# Oryza sativa Os08g0127600, Os08g0127600 protein

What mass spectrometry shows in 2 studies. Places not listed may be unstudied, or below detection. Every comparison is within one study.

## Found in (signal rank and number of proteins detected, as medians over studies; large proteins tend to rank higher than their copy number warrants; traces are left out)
seed; #1600 of 6000 (1 study)
leaf; #3700 of 7700 (2 studies, 2500 to 5000)

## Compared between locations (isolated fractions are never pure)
seed vs leaf — Oryza sativa — 4.6-fold higher (n=3)